Mycobacterium tuberculosis ndh Type II NADH:quinone oxidoreductase Ndh [P95160]

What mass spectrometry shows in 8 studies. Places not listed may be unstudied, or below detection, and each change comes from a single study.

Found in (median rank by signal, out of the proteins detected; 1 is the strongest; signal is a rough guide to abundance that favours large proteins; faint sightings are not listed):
• cultured cells	#1100 of 2500 (6 studies, 500 to 1600)

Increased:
• DETA/NO (20 h) vs untreated, in Mycobacterium tuberculosis H37Rv cultured in Middlebrook 7H9 broth: 3.2-fold (n=3)
• zinc-limited vs zinc-replete medium, in Mycobacterium tuberculosis H37Rv cultures in Sauton's medium: 30-fold (n=3)
• corramycin (0.125x MIC, 5 d) vs DMSO, in Mycobacterium tuberculosis H37Ra cells grown in 7H9 medium with OADC: 2.7-fold (n=4)
• streptomycin and telaprevir vs streptomycin alone, in cell pellets of Mycobacterium tuberculosis cultures: 2-fold (n=3)